# At1g65570 (Pectin lyase-like superfamily protein) in Arabidopsis thaliana

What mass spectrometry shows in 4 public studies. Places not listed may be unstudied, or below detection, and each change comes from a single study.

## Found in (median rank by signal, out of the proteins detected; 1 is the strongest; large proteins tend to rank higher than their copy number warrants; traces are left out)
  root — rank 3800 of 7600 (3 studies, 2700 to 4400)

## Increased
  Arabidopsis thaliana plants; nitrogen starvation vs control with nitrogen, in atg5 knockout: 8.8× (n=4)
  Arabidopsis thaliana plants; nitrogen starvation vs control with nitrogen, in atg7 knockout: 8.7× (n=4)
  Arabidopsis thaliana plants; nitrogen starvation vs control with nitrogen, in atg8 nine-gene mutant: 5.2× (n=4)